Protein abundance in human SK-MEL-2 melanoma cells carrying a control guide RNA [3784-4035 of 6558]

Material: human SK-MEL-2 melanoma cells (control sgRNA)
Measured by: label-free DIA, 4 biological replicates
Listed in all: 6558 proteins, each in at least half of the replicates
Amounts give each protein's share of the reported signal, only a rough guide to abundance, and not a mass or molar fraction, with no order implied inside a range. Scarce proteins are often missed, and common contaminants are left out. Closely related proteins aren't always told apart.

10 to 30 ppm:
ABL1 – Tyrosine-protein kinase ABL1
ACAP2 – Arf-GAP with coiled-coil, ANK repeat and PH domain-containing protein 2
ACSF3 – Malonate--CoA ligase ACSF3, mitochondrial
ACTR1B – Beta-centractin
AFF4 – AF4/FMR2 family member 4
AGA – N(4)-(beta-N-acetylglucosaminyl)-L-asparaginase
AMZ2 – Archaemetzincin-2
ANAPC1 – Anaphase-promoting complex subunit 1
ANAPC5 – Anaphase-promoting complex subunit 5
APTX – Aprataxin
ARGLU1 – Arginine and glutamate-rich protein 1
ARHGAP12 – Rho GTPase-activating protein 12
ASCC3 – Activating signal cointegrator 1 complex subunit 3
ATE1 – Arginyl-tRNA--protein transferase 1
ATG4B – Cysteine protease ATG4B
ATL2 – Atlastin-2
BCAR1 – Breast cancer anti-estrogen resistance protein 1
BIRC6 – Dual E2 ubiquitin-conjugating enzyme/E3 ubiquitin-protein ligase BIRC6
BLOC1S1 – Biogenesis of lysosome-related organelles complex 1 subunit 1
BMI1 – Polycomb complex protein BMI-1
BRI3BP – BRI3-binding protein
C1orf174 – UPF0688 protein C1orf174
C2orf49 – Ashwin
C7orf25 – UPF0415 protein C7orf25
C8orf82 – UPF0598 protein C8orf82
C9orf40 – Uncharacterized protein C9orf40
CARS2 – Probable cysteine--tRNA ligase, mitochondrial
CCDC43 – Coiled-coil domain-containing protein 43
CCDC9 – Coiled-coil domain-containing protein 9
CD9 – CD9 antigen
CDAN1 – Codanin-1
CDCA8 – Borealin
CENPC – Centromere protein C
CHD8 – Chromodomain-helicase-DNA-binding protein 8
CHMP4A – Charged multivesicular body protein 4a
CNNM3 – Metal transporter CNNM3
CNOT2 – CCR4-NOT transcription complex subunit 2
COA7 – Cytochrome c oxidase assembly factor 7
COMMD10 – COMM domain-containing protein 10
COMMD4 – COMM domain-containing protein 4
COPS7B – COP9 signalosome complex subunit 7b
COX15 – Heme A synthase COX15
CRYBG1 – Beta/gamma crystallin domain-containing protein 1
CTCF – Transcriptional repressor CTCF
CUL4A – Cullin-4A
DAXX – Death domain-associated protein 6
DCAF7 – DDB1- and CUL4-associated factor 7
DDX31 – ATP-dependent DNA helicase DDX31
DENND10 – DENN domain-containing protein 10
DENND4C – DENN domain-containing protein 4C
DHX29 – ATP-dependent RNA helicase DHX29
DHX57 – Putative ATP-dependent RNA helicase DHX57
DHX8 – ATP-dependent RNA helicase DHX8
DLGAP4 – Disks large-associated protein 4
DMAC2 – Distal membrane-arm assembly complex protein 2
DMXL1 – DmX-like protein 1
DNAAF10 – Dynein axonemal assembly factor 10
DNAJC17 – DnaJ homolog subfamily C member 17
DNAJC5 – DnaJ homolog subfamily C member 5
EAPP – E2F-associated phosphoprotein
EEF1AKMT4 – EEF1A lysine methyltransferase 4
EIF1AD – Probable RNA-binding protein EIF1AD
EIF2AK4 – eIF-2-alpha kinase GCN2
EIPR1 – EARP and GARP complex-interacting protein 1
ELL – RNA polymerase II elongation factor ELL
ELOVL1 – Very long chain fatty acid elongase 1
EMC10 – ER membrane protein complex subunit 10
ENDOG – Endonuclease G, mitochondrial
ERBIN – Erbin
ERC2 – ERC protein 2
ERLEC1 – Endoplasmic reticulum lectin 1
EVA1A – Protein eva-1 homolog A
FADS1 – Acyl-CoA (8-3)-desaturase
FAM162A – Protein FAM162A
FAM32A – Protein FAM32A
FGD4 – FYVE, RhoGEF and PH domain-containing protein 4
FMNL3 – Formin-like protein 3
GALNT1 – Polypeptide N-acetylgalactosaminyltransferase 1
GALNT11 – Polypeptide N-acetylgalactosaminyltransferase 11
GATC – Glutamyl-tRNA(Gln) amidotransferase subunit C, mitochondrial
GCA – Grancalcin
GGA1 – ADP-ribosylation factor-binding protein GGA1
GGA2 – ADP-ribosylation factor-binding protein GGA2
GGCX – Vitamin K-dependent gamma-carboxylase
GLA – Alpha-galactosidase A
GNAO1 – Guanine nucleotide-binding protein G(o) subunit alpha
GNAQ – Guanine nucleotide-binding protein G(q) subunit alpha
GNB1L – Guanine nucleotide-binding protein subunit beta-like protein 1
GOLIM4 – Golgi integral membrane protein 4
GOLM2 – Protein GOLM2
GPN1 – GPN-loop GTPase 1
GPT2 – Alanine aminotransferase 2
GTPBP10 – GTP-binding protein 10
GUSB – Beta-glucuronidase
GYS1 – Glycogen [starch] synthase, muscle
H2BC11 – Histone H2B type 1-J
HACL1 – 2-hydroxyacyl-CoA lyase 1
HAUS7 – HAUS augmin-like complex subunit 7
HDGFL3 – Hepatoma-derived growth factor-related protein 3
HDHD2 – Haloacid dehalogenase-like hydrolase domain-containing protein 2
HEXIM2 – Protein HEXIM2
HIP1R – Huntingtin-interacting protein 1-related protein
HMG20A – High mobility group protein 20A
HS2ST1 – Heparan sulfate 2-O-sulfotransferase 1
HSF2 – Heat shock factor protein 2
IDH2 – Isocitrate dehydrogenase [NADP], mitochondrial
INTS10 – Integrator complex subunit 10
IRF2BP1 – Interferon regulatory factor 2-binding protein 1
ITGA5 – Integrin alpha-5
KANK1 – KN motif and ankyrin repeat domain-containing protein 1
KATNB1 – Katanin p80 WD40 repeat-containing subunit B1
KIRREL1 – Kin of IRRE-like protein 1
KNTC1 – Kinetochore-associated protein 1
KTI12 – Protein KTI12 homolog
KYAT3 – Kynurenine--oxoglutarate transaminase 3
LDLR – Low-density lipoprotein receptor
LEMD3 – Inner nuclear membrane protein Man1
LRCH3 – DISP complex protein LRCH3
MAEA – E3 ubiquitin-protein transferase MAEA
MAOA – Amine oxidase [flavin-containing] A
MAP1LC3B2/MAP1LC3B – Microtubule-associated protein 1 light chain 3 beta 2
MAP4K4/MINK1 – Mitogen-activated protein kinase kinase kinase kinase 4
MAP4K5 – Mitogen-activated protein kinase kinase kinase kinase 5
MARK2 – Serine/threonine-protein kinase MARK2
MBLAC2 – Acyl-coenzyme A thioesterase MBLAC2
MEAK7 – MTOR-associated protein MEAK7
MECP2 – Methyl-CpG-binding protein 2
MFF – Mitochondrial fission factor
MGAT1 – Alpha-1,3-mannosyl-glycoprotein 2-beta-N-acetylglucosaminyltransferase
MGAT2 – Alpha-1,6-mannosyl-glycoprotein 2-beta-N-acetylglucosaminyltransferase
MMACHC – Cyanocobalamin reductase / alkylcobalamin dealkylase
MPDZ – Multiple PDZ domain protein
MPZL1 – Myelin protein zero-like protein 1
MRE11 – Double-strand break repair protein MRE11
MRPL32 – Large ribosomal subunit protein bL32m
NAA11 – N-alpha-acetyltransferase 11
NAA20 – N-alpha-acetyltransferase 20
NBAS – NBAS subunit of NRZ tethering complex
NDC80 – Kinetochore protein NDC80 homolog
NDEL1/NDE1 – Nuclear distribution protein nudE-like 1
NEPRO – Nucleolus and neural progenitor protein
NEU1 – Sialidase-1
NME7 – Nucleoside diphosphate kinase homolog 7
NOP9 – Nucleolar protein 9
NRBF2 – Nuclear receptor-binding factor 2
NSMCE3 – Non-structural maintenance of chromosomes element 3 homolog
NUDCD3 – NudC domain-containing protein 3
NUF2 – Kinetochore protein Nuf2
OPA3 – Optic atrophy 3 protein
ORC3 – Origin recognition complex subunit 3
OXNAD1 – Oxidoreductase NAD-binding domain-containing protein 1
PAK4 – Serine/threonine-protein kinase PAK 4
PALS1 – Protein PALS1
PAXBP1 – PAX3- and PAX7-binding protein 1
PCLAF – PCNA-associated factor
PDCD2 – Programmed cell death protein 2
PDS5B – Sister chromatid cohesion protein PDS5 homolog B
PEX19 – Peroxisomal biogenesis factor 19
PFKFB2 – 6-phosphofructo-2-kinase/fructose-2,6-bisphosphatase 2
PHF23 – PHD finger protein 23
PIGU – GPI-anchor transamidase component PIGU
POP4 – Ribonuclease P protein subunit p29
POP5 – Ribonuclease P/MRP protein subunit POP5
PPP1R11 – E3 ubiquitin-protein ligase PPP1R11
PPP2R2C – Serine/threonine-protein phosphatase 2A 55 kDa regulatory subunit B gamma isoform
PPP3R1 – Calcineurin subunit B type 1
PPT2 – Lysosomal thioesterase PPT2
PRKACB – cAMP-dependent protein kinase catalytic subunit beta
PRKAR2B – cAMP-dependent protein kinase type II-beta regulatory subunit
PSRC1 – Proline/serine-rich coiled-coil protein 1
PYGO2 – Pygopus homolog 2
QSOX2 – Sulfhydryl oxidase 2
RAB2B – Ras-related protein Rab-2B
RABEPK – Rab9 effector protein with kelch motifs
RABGEF1 – Rab5 GDP/GTP exchange factor
RAD51AP1 – RAD51-associated protein 1
RBPMS – RNA-binding protein with multiple splicing
RENBP – N-acylglucosamine 2-epimerase
RIPK1 – Receptor-interacting serine/threonine-protein kinase 1
RIPK2 – Receptor-interacting serine/threonine-protein kinase 2
RNF181 – E3 ubiquitin-protein ligase RNF181
RNF214 – RING finger protein 214
RNF5 – E3 ubiquitin-protein ligase RNF5
RPUSD2 – Pseudouridylate synthase RPUSD2
RRP36 – Ribosomal RNA processing protein 36 homolog
RUNX3 – Runt-related transcription factor 3
SDE2 – Splicing regulator SDE2
SDF2 – Stromal cell-derived factor 2
SERPINA3 – Alpha-1-antichymotrypsin
SGCD – Delta-sarcoglycan
SGSM2 – Small G protein signaling modulator 2
SHOC2 – Leucine-rich repeat protein SHOC-2
SIK3 – Serine/threonine-protein kinase SIK3
SIL1 – Nucleotide exchange factor SIL1
SIPA1 – Signal-induced proliferation-associated protein 1
SLC20A1 – Sodium-dependent phosphate transporter 1
SLC35F6 – Solute carrier family 35 member F6
SLC38A2 – Sodium-coupled neutral amino acid symporter 2
SLC39A1 – Zinc transporter ZIP1
SLC6A6 – Sodium- and chloride-dependent taurine transporter
SNRNP27 – U4/U6.U5 small nuclear ribonucleoprotein 27 kDa protein
SNTB1 – Beta-1-syntrophin
SNUPN – Snurportin-1
SPC25 – Kinetochore protein Spc25
SPTY2D1 – Protein SPT2 homolog
SQOR – Sulfide:quinone oxidoreductase, mitochondrial
SRC – Proto-oncogene tyrosine-protein kinase Src
STAT3 – Signal transducer and activator of transcription 3
STAT6 – Signal transducer and activator of transcription 6
STK39 – STE20/SPS1-related proline-alanine-rich protein kinase
STX17 – Syntaxin-17
SURF1 – Surfeit locus protein 1
TACC1 – Transforming acidic coiled-coil-containing protein 1
TACC3 – Transforming acidic coiled-coil-containing protein 3
TAF5 – Transcription initiation factor TFIID subunit 5
TAF7 – Transcription initiation factor TFIID subunit 7
TBC1D10B – TBC1 domain family member 10B
TBC1D5 – TBC1 domain family member 5
TBCEL – Tubulin-specific chaperone cofactor E-like protein
TBK1 – Serine/threonine-protein kinase TBK1
TCIRG1 – V-type proton ATPase 116 kDa subunit a 3
TDP2 – Tyrosyl-DNA phosphodiesterase 2
TFAP2A/TFAP2C – Transcription factor AP-2-alpha
THADA – tRNA (32-2'-O)-methyltransferase regulator THADA
TIMM17A – Mitochondrial import inner membrane translocase subunit Tim17-A
TJAP1 – Tight junction-associated protein 1
TMEM209 – Transmembrane protein 209
TMEM65 – Transmembrane protein 65
TNKS1BP1 – 182 kDa tankyrase-1-binding protein
TNS3 – Tensin-3
TOLLIP – Toll-interacting protein
TOM1L1 – TOM1-like protein 1
TOR1A – Torsin-1A
TRAPPC6B – Trafficking protein particle complex subunit 6B
TRMT2A – tRNA (uracil-5-)-methyltransferase homolog A
TRUB1 – Pseudouridylate synthase TRUB1
TTC4 – Tetratricopeptide repeat protein 4
TTI2 – TELO2-interacting protein 2
TUBB3 – Tubulin beta-3 chain
TXNDC15 – Thioredoxin domain-containing protein 15
UBE4A – Ubiquitin conjugation factor E4 A
UBXN6 – UBX domain-containing protein 6
UPF2 – Regulator of nonsense transcripts 2
UPF3B – Regulator of nonsense transcripts 3B
USP47 – Ubiquitin carboxyl-terminal hydrolase 47
VPS13C – Intermembrane lipid transfer protein VPS13C
VPS52 – Vacuolar protein sorting-associated protein 52 homolog
WDR73 – Integrator complex assembly factor WDR73
WFS1 – Wolframin
XYLB – Xylulose kinase
ZC3H13 – Zinc finger CCCH domain-containing protein 13
ZMYND8 – MYND-type zinc finger-containing chromatin reader ZMYND8